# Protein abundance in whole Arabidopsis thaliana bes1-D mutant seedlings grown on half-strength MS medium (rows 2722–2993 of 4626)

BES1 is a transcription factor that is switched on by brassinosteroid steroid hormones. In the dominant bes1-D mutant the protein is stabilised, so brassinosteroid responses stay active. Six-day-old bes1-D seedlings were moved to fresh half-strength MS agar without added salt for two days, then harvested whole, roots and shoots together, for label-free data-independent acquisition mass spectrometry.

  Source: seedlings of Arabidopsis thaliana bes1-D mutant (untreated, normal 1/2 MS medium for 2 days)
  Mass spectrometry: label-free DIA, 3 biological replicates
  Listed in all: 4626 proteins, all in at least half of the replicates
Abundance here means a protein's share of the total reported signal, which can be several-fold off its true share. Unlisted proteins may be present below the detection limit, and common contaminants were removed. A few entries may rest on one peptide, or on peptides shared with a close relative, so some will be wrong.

  Cellulose synthase A catalytic subunit 3 [UDP-forming] (CESA3); 11 ppm
  FGGY carbohydrate kinase domain-containing protein (At4g30310); 11 ppm
  Uncharacterized protein (At4g37020); 11 ppm
  Vesicle-associated membrane protein 727 (VAMP727); 11 ppm
  AP-1 complex subunit sigma-1 (AAP19-1); 11 ppm
  Pyrophosphate--fructose 6-phosphate 1-phosphotransferase subunit beta 1 (PFP-BETA1); 10 ppm
  Leucine-rich repeat (LRR) family protein (At5g07910); 10 ppm
  AT4G38810.2; 10 ppm
  Geranylgeranyl transferase type-2 subunit alpha 1 (RGTA1); 10 ppm
  WD40 repeat-containing protein HOS15 (HOS15); 10 ppm
  V-type proton ATPase subunit c2 (VHA-c2); 10 ppm
  Ubiquitin-conjugating enzyme E2 13 (UBC13); 10 ppm
  Xyloglucan 6-xylosyltransferase 4 (XXT4); 10 ppm
  Aldo-keto reductase family 4 member C11 (AKR4C11); 10 ppm
  Pectin lyase-like superfamily protein (At4g23500); 10 ppm
  Prolycopene isomerase, chloroplastic (CRTISO); 10 ppm
  Acyl-CoA N-acyltransferases (NAT) superfamily protein (At5g11340); 10 ppm
  Protein-ribulosamine 3-kinase, chloroplastic (At3g61080); 10 ppm
  Appr-1-p processing enzyme family protein (At2g40600); 10 ppm
  Phosphomethylpyrimidine synthase, chloroplastic (THIC); 10 ppm
  F14O10.3 protein (At1g20370); 10 ppm
  Pectinesterase inhibitor 3 (PMEI3); 10 ppm
  Putative BPI/LBP family protein At1g04970 (At1g04970); 10 ppm
  DUF7725 domain-containing protein (At5g53620); 10 ppm
  Probable carboxylesterase 13 (CXE13); 10 ppm
  Geranylgeranyl transferase type-2 subunit beta 1 (RGTB1); 10 ppm
  Trafficking protein particle complex II-specific subunit 130 homolog (TRS130); 10 ppm
  Probable 2-carboxy-D-arabinitol-1-phosphatase (At5g22620); 10 ppm
  soluble epoxide hydrolase (At3g05600); 10 ppm
  Probable protein phosphatase 2C 21 (PPC4-2); 10 ppm
  Protein disulfide-isomerase 5-4 (PDIL5-4); 10 ppm
  ER membrane protein complex subunit 8/9 homolog (EMB2731); 10 ppm
  Calcium-binding protein CML42 (CML42); 10 ppm
  GDSL esterase/lipase LTL1 (LTL1); 10 ppm
  V-type proton ATPase subunit F (VHA-F); 10 ppm
  At5g11730 (At5g11730); 10 ppm
  Beta-fructofuranosidase, insoluble isoenzyme CWINV1 (CWINV1); 10 ppm
  Serine/arginine-rich splicing factor RS2Z33 (RS2Z33); 10 ppm
  Cytochrome c oxidase subunit 5b-1, mitochondrial (COX5B-1); 10 ppm
  Short-chain dehydrogenase TIC 32, chloroplastic (TIC32); 10 ppm
  Berberine bridge enzyme-like 8 (At1g30700); 10 ppm
  Amine oxidase [copper-containing] zeta, peroxisomal (CuAOzeta); 10 ppm
  Beta-adaptin-like protein B (BETAB-AD); 10 ppm
  Pre-mRNA-splicing factor SPF27 homolog (MOS4); 10 ppm
  Protein COFACTOR ASSEMBLY OF COMPLEX C SUBUNIT B CCB4, chloroplastic (CCB4); 10 ppm
  Chitin elicitor receptor kinase 1 (CERK1); 10 ppm
  ATP synthase subunit d, mitochondrial (At3g52300); 10 ppm
  Nudix hydrolase 19, chloroplastic (NUDT19); 10 ppm
  Proline-rich receptor-like protein kinase PERK3 (PERK3); 10 ppm
  Microtubule-associated protein 70-4 (MAP70.4); 10 ppm
  TPR3 (At1g04190); 10 ppm
  AT-hook motif nuclear-localized protein 11 (AHL11); 10 ppm
  Tocopherol cyclase, chloroplastic (VTE1); 10 ppm
  D-3-phosphoglycerate dehydrogenase 2, chloroplastic (PGDH2); 10 ppm
  Bifunctional UDP-glucose 4-epimerase and UDP-xylose 4-epimerase 1 (UGE1); 10 ppm
  2-methoxy-6-polyprenyl-1,4-benzoquinol methylase, mitochondrial (COQ5); 10 ppm
  Calcium-dependent protein kinase 21 (CPK21); 10 ppm
  AT3g24190/MUJ8_17 (At3g24190); 10 ppm
  Tropinone reductase homolog At2g29290 (At2g29290); 10 ppm
  AT3g17900/MEB5_12 (At3g17900); 10 ppm
  Octicosapeptide/Phox/Bem1p family protein (At5g09620); 10 ppm
  Sm-like protein LSM7 (LSM7); 10 ppm
  Uncharacterized protein (At3g53560); 10 ppm
  NAD(P)H-quinone oxidoreductase subunit 5, chloroplastic (ndhF); 10 ppm
  Glutathione S-transferase 3, mitochondrial (At1g65820); 10 ppm
  Haloacid dehalogenase-like hydrolase domain-containing protein Sgpp (SGPP); 10 ppm
  Stress-induced protein KIN2 (KIN2); 10 ppm
  3-beta hydroxysteroid dehydrogenase/isomerase domain-containing protein (At2g33630); 10 ppm
  Light-harvesting complex-like protein 3 isotype 2, chloroplastic (LIL3.2); 10 ppm
  Fumarate hydratase 2 (FUM2); 10 ppm
  Hsp70-Hsp90 organizing protein 2 (HOP2); 10 ppm
  Glycerol-3-phosphate dehydrogenase SDP6, mitochondrial (SDP6); 9.9 ppm
  AT3g08780/F17O14_25 (At3g08780); 9.9 ppm
  Alpha/beta-Hydrolases superfamily protein (At3g10840); 9.9 ppm
  Ribosomal protein L7Ae/L30e/S12e/Gadd45 family protein (At4g12600); 9.9 ppm
  Heparanase-like protein 3 (At5g34940); 9.9 ppm
  Protein MANNAN SYNTHESIS-RELATED 1 (MSR1); 9.9 ppm
  Beta-glucosidase 16 (BGLU16); 9.9 ppm
  Pyridoxal 5'-phosphate synthase-like subunit PDX1.2 (PDX12); 9.8 ppm
  Methyl-CpG-binding domain-containing protein 11 (MBD11); 9.8 ppm
  TOM1-like protein 3 (TOL3); 9.8 ppm
  Glycosyl hydrolase family protein (At3g47000); 9.8 ppm
  Berberine bridge enzyme-like 21 (At4g20840); 9.8 ppm
  PTI1-like tyrosine-protein kinase 3 (PTI13); 9.8 ppm
  Monolignol oxidoreductase AtBBE-like 15 (MEE23); 9.8 ppm
  DEK domain-containing chromatin-associated protein 2 (DEK2); 9.8 ppm
  (thale cress) hypothetical protein (At5g44730); 9.8 ppm
  1,4-dihydroxy-2-naphthoyl-CoA synthase, peroxisomal (MENB); 9.8 ppm
  Cytochrome P450 89A2 (CYP89A2); 9.8 ppm
  AT5G23890 protein (At5g23890); 9.7 ppm
  Protein BIIDXI (BDX); 9.7 ppm
  Disease resistance protein RLM3 (RLM3); 9.7 ppm
  Casein kinase II subunit alpha-4, chloroplastic (CKA4); 9.7 ppm
  Pyridine nucleotide-disulfide oxidoreductase domain-containing protein 2 (At5g49555); 9.7 ppm
  (thale cress) hypothetical protein (At1g79720); 9.7 ppm
  Syntaxin-51 (SYP51); 9.7 ppm
  Protein TIC 20-II, chloroplastic (TIC20-II); 9.7 ppm
  sn-2 acyl-lipid omega-3 desaturase (ferredoxin), chloroplastic (FAD7); 9.7 ppm
  Plant cysteine oxidase 3 (PCO3); 9.7 ppm
  Dehydrodolichyl diphosphate synthase 2 (At5g58770); 9.7 ppm
  1-acyl-sn-glycerol-3-phosphate acyltransferase 2 (LPAT2); 9.7 ppm
  AT4G16060.1; 9.7 ppm
  Inter-alpha-trypsin inhibitor heavy chain-like protein (At1g19110); 9.7 ppm
  DJ-1 protein homolog E (DJ1E); 9.7 ppm
  GDSL esterase/lipase At4g28780 (At4g28780); 9.7 ppm
  Protein STRICTOSIDINE SYNTHASE-LIKE 8 (SSL8); 9.7 ppm
  SPX domain-containing membrane protein At1g63010 (At1g63010); 9.6 ppm
  Protein transport protein SEC23 D (SEC23D); 9.6 ppm
  AP-4 complex subunit epsilon (At1g31730); 9.6 ppm
  Conserved oligomeric Golgi complex subunit 4 (COG4); 9.6 ppm
  CDK5RAP3 protein homolog (At5g06830); 9.6 ppm
  Brefeldin A-inhibited guanine nucleotide-exchange protein 3 (BIG3); 9.6 ppm
  Ubiquinol oxidase 1a, mitochondrial (AOX1A); 9.6 ppm
  Uncharacterized protein (At3g57990); 9.6 ppm
  Probable methyltransferase PMT26 (At5g64030); 9.6 ppm
  Novel plant SNARE 13 (NPSN13); 9.6 ppm
  Probable RNA 3'-terminal phosphate cyclase-like protein (At5g22100); 9.5 ppm
  Probable pectate lyase 18 (At4g24780); 9.5 ppm
  Protein EXECUTER 1, chloroplastic (EX1); 9.5 ppm
  Syntaxin-22 (SYP22); 9.5 ppm
  Acetyl-CoA acetyltransferase 1 (ACCT1); 9.5 ppm
  Allene oxide cyclase 4, chloroplastic (AOC4); 9.5 ppm
  CTEXP (At2g40730); 9.5 ppm
  Small ribosomal subunit protein eS10y (RPS10B); 9.5 ppm
  Probable ethanolamine kinase (EMB1187); 9.5 ppm
  Octanoyltransferase LIP2, mitochondrial (LIP2); 9.5 ppm
  Protein EXORDIUM-like 3 (EXL3); 9.5 ppm
  AT5G42150.1; 9.5 ppm
  Malectin-like domain-containing protein (At1g51840); 9.5 ppm
  Dormancy-associated protein homolog 1 (DRMH1); 9.5 ppm
  Protein ACCUMULATION AND REPLICATION OF CHLOROPLASTS 6, chloroplastic (ARC6); 9.5 ppm
  Iron-sulfur assembly protein IscA-like 2, mitochondrial (At5g03905); 9.5 ppm
  2-oxoglutarate dehydrogenase, E1 component (At5g65750); 9.5 ppm
  ADP-ribosylation factor GTPase-activating protein AGD7 (AGD7); 9.5 ppm
  Vacuolar protein sorting-associated protein 2 homolog 1 (VPS2.1); 9.4 ppm
  AT1G54090.1; 9.4 ppm
  Small ribosomal subunit protein uS15c (At1g15810); 9.4 ppm
  Hypersensitive-induced response protein 4 (HIR4); 9.4 ppm
  Protein DGS1, mitochondrial (DGS1); 9.4 ppm
  E3 ubiquitin-protein ligase (At1g33490); 9.4 ppm
  Probable prolyl 4-hydroxylase 4 (P4H4); 9.4 ppm
  Acyl-CoA hydrolase 2 (ACH2); 9.4 ppm
  ATPase GET3D, chloroplastic (GET3D); 9.4 ppm
  Cell division cycle 5-like protein (CDC5); 9.4 ppm
  Cyclin delta-3 (At2g23370); 9.4 ppm
  Xanthine dehydrogenase 1 (XDH1); 9.4 ppm
  DExH-box ATP-dependent RNA helicase DExH10 (HEN2); 9.4 ppm
  Aspartic proteinase NANA, chloroplast (NANA); 9.4 ppm
  Membrane metalloprotease ARASP, chloroplastic (ARASP); 9.4 ppm
  Protein CHLORORESPIRATORY REDUCTION 41, chloroplastic (CRR41); 9.4 ppm
  Tropinone reductase homolog At2g29360 (SDR); 9.4 ppm
  Thiamine pyrophosphokinase 1 (TPK1); 9.4 ppm
  Beta-amylase 2, chloroplastic (BAM2); 9.4 ppm
  Peroxidase 44 (PER44); 9.3 ppm
  UDP-glycosyltransferase 74B1 (UGT74B1); 9.3 ppm
  Nudix hydrolase 7 (NUDT7); 9.3 ppm
  Electron transfer flavoprotein-ubiquinone oxidoreductase, mitochondrial (ETFQO); 9.3 ppm
  NADPH:quinone oxidoreductase (NQR); 9.3 ppm
  ATP-dependent (S)-NAD(P)H-hydrate dehydratase (At5g19150); 9.3 ppm
  Probable clathrin assembly protein At4g32285 (At4g32285); 9.3 ppm
  Subtilisin-like protease SBT1.6 (SBT1.6); 9.3 ppm
  Dentin sialophosphoprotein-like protein (At3g54760); 9.3 ppm
  AP-2 complex subunit alpha-2 (ALPHAC-AD); 9.3 ppm
  Protein DETOXIFICATION 46, chloroplastic (DTX46); 9.3 ppm
  Probable methyltransferase PMT20 (At1g31850); 9.3 ppm
  Putative methylesterase 14, chloroplastic (MES14); 9.3 ppm
  GCN5-related N-acetyltransferase 7, chloroplastic (GNAT7); 9.3 ppm
  Phosphoglycerate mutase family protein (At5g62840); 9.3 ppm
  Expressed protein (At2g30930); 9.3 ppm
  Heterogeneous nuclear ribonucleoprotein 1 (RNP1); 9.2 ppm
  COP9 signalosome complex subunit 2 (CSN2); 9.2 ppm
  Large ribosomal subunit protein mL102 (rPPR5) (At2g37230); 9.2 ppm
  GDSL esterase/lipase At4g18970 (At4g18970); 9.2 ppm
  At2g16940 (At2g16940); 9.2 ppm
  Probable esterase KAI2 (KAI2); 9.2 ppm
  Oil body-associated protein 2A (OBAP2A); 9.2 ppm
  12-oxophytodienoate reductase 2 (OPR2); 9.2 ppm
  Heparanase-like protein 1 (At5g07830); 9.2 ppm
  Defective in cullin neddylation protein (At3g12760); 9.2 ppm
  Methionyl-tRNA formyltransferase, mitochondrial (At1g66520); 9.2 ppm
  AT1G06460.1; 9.2 ppm
  Vacuolar protein sorting-associated protein 35C (VPS35C); 9.2 ppm
  Folate synthesis bifunctional protein, mitochondrial (MitHPPK/DHPS); 9.2 ppm
  Target of rapamycin complex subunit LST8-1 (LST8-1); 9.1 ppm
  Probable sarcosine oxidase (At2g24580); 9.1 ppm
  GATA zinc finger protein (At3g52610); 9.1 ppm
  Polypyrimidine tract-binding protein homolog 3 (At1g43190); 9.1 ppm
  YTH domain-containing protein ECT4 (ECT4); 9.1 ppm
  Pyruvate, phosphate dikinase regulatory protein 1, chloroplastic (RP1); 9.1 ppm
  Transmembrane protein (At5g58100); 9.1 ppm
  Phenylalanine ammonia-lyase 2 (PAL2); 9.1 ppm
  AT5G64670.1; 9.1 ppm
  1-aminocyclopropane-1-carboxylate oxidase homolog 6 (At1g04350); 9.1 ppm
  Isoamylase 2, chloroplastic (ISA2); 9.1 ppm
  Probable calcium-binding protein CML20 (CML20); 9.1 ppm
  Lon protease homolog 2, peroxisomal (LON2); 9.1 ppm
  Phosphorylase superfamily protein (At4g28940); 9 ppm
  Large ribosomal subunit protein uL24y (RPL26B); 9 ppm
  Cellulose synthase-like protein D5 (CSLD5); 9 ppm
  Translation initiation factor eIF2B subunit epsilon (At2g34970); 9 ppm
  Small ribosomal subunit protein mS79 (rPPR3b) (At3g13160); 9 ppm
  Sm-like protein LSM4 (LSM4); 9 ppm
  Probable plastid-lipid-associated protein 11, chloroplastic (PAP11); 9 ppm
  Dem-like protein (At4g33400); 9 ppm
  Heavy metal-associated isoprenylated plant protein 39 (HIPP39); 9 ppm
  AT5G57960.1; 9 ppm
  Catalase-1 (CAT1); 9 ppm
  Serine/threonine-protein phosphatase PP2A-3 catalytic subunit (PP2A3); 8.9 ppm
  At3g01660 (At3g01660); 8.9 ppm
  Long chain acyl-CoA synthetase 7, peroxisomal (LACS7); 8.9 ppm
  Leucine aminopeptidase (LKHA4); 8.9 ppm
  Monofunctional riboflavin biosynthesis protein RIBA 3, chloroplastic (RIBA3); 8.9 ppm
  Peptidyl-prolyl cis-trans isomerase CYP19-2 (CYP19-2); 8.9 ppm
  Protein TRANSPARENT TESTA GLABRA 1 (TTG1); 8.9 ppm
  Vesicle-associated protein 1-2 (PVA12); 8.9 ppm
  (thale cress) hypothetical protein (At3g20680); 8.9 ppm
  Ribose-phosphate pyrophosphokinase 1, chloroplastic (PRS1); 8.9 ppm
  Threonylcarbamoyl-AMP synthase (At3g01920); 8.9 ppm
  Protein C2-DOMAIN ABA-RELATED 8 (CAR8); 8.9 ppm
  Beta-galactosidase 10 (BGAL10); 8.9 ppm
  Nucleolar GTP-binding protein 1 (At1g50920); 8.9 ppm
  Peroxisome biogenesis protein 5 (PEX5); 8.9 ppm
  NDR1/HIN1-like protein 3 (NHL3); 8.8 ppm
  Selenoprotein F (At1g05720); 8.8 ppm
  Protein VAC14 homolog (VAC14); 8.8 ppm
  Threonylcarbamoyl-AMP synthase (At5g60590); 8.8 ppm
  Rhodanese-like domain-containing protein 8, chloroplastic (STR8); 8.8 ppm
  Glucan endo-1,3-beta-glucosidase 13 (At5g56590); 8.8 ppm
  Plant basic secretory protein (BSP) family protein (At2g15220); 8.8 ppm
  Protein REDUCED CHLOROPLAST COVERAGE 3 (REC3); 8.8 ppm
  Translation initiation factor eIF2B subunit gamma (At5g19485); 8.8 ppm
  DEAD-box ATP-dependent RNA helicase 20 (RH20); 8.8 ppm
  Serine/arginine-rich SC35-like splicing factor SCL30A (SCL30A); 8.8 ppm
  AT5G66860.1; 8.8 ppm
  acylphosphatase (At5g03370); 8.7 ppm
  ATPase 11, plasma membrane-type (AHA11); 8.7 ppm
  Mitochondrial Rho GTPase 2 (MIRO2); 8.7 ppm
  Sterol carrier protein 2 (SCP2); 8.7 ppm
  Probable inactive receptor kinase At3g02880 (At3g02880); 8.7 ppm
  soluble epoxide hydrolase (At4g02340); 8.7 ppm
  Bifunctional fucokinase/GDP-fucose pyrophosphorylase (FKGP); 8.7 ppm
  Thioredoxin domain-containing protein PLP3B (PLP3B); 8.7 ppm
  D-2-hydroxyglutarate dehydrogenase, mitochondrial (D2HGDH); 8.7 ppm
  DEAD-box ATP-dependent RNA helicase 21 (RH21); 8.7 ppm
  THO complex subunit 4A (ALY1); 8.7 ppm
  Protein TIC 100 (TIC100); 8.7 ppm
  Probable acyl-activating enzyme 17, peroxisomal (AAE17); 8.7 ppm
  Inositol phosphorylceramide glucuronosyltransferase 1 (IPUT1); 8.7 ppm
  Acyl carrier protein 2, mitochondrial (MTACP2); 8.7 ppm
  ATP-dependent protease La (LON) domain protein (At1g35340); 8.6 ppm
  Leucine aminopeptidase 3, chloroplastic (LAP3); 8.6 ppm
  AP-2 complex subunit alpha-1 (ALPHA-ADR); 8.6 ppm
  Calcium-dependent mitochondrial ATP-magnesium/phosphate carrier protein 1 (APC1); 8.6 ppm
  Protein ABC transporter 1, mitochondrial (ABC1); 8.6 ppm
  Uncharacterized protein (At3g46630); 8.6 ppm
  AT3G24160.1; 8.6 ppm
  Tropinone reductase homolog At2g29300 (At2g29300); 8.6 ppm
  Uncharacterized protein (At1g06510); 8.6 ppm
  Protein TIME FOR COFFEE (TIC); 8.6 ppm
  Polyadenylate-binding protein RBP47C (RBP47C); 8.6 ppm
  Rho-N domain-containing protein 1, chloroplastic (RHON1); 8.6 ppm
  Flavin-containing monooxygenase FMO GS-OX5 (FMOGS-OX5); 8.5 ppm
  Large ribosomal subunit protein uL1x (RPL10AC); 8.5 ppm
  Glucomannan 4-beta-mannosyltransferase 2 (CSLA2); 8.5 ppm
  (thale cress) hypothetical protein (At3g22850); 8.5 ppm
  NADPH-dependent pterin aldehyde reductase (At1g10310); 8.5 ppm
  Stearoyl-[acyl-carrier-protein] 9-desaturase 6, chloroplastic (S-ACP-DES6); 8.5 ppm
  YTH domain-containing protein ECT2 (ECT2); 8.5 ppm
  Probable histone-arginine methyltransferase 1.4 (PRMT14); 8.5 ppm
  Putative MO25-like protein At4g17270 (At4g17270); 8.5 ppm
  Malonate--CoA ligase (AAE13); 8.5 ppm
  Thermosome subunit gamma (At5g19540); 8.5 ppm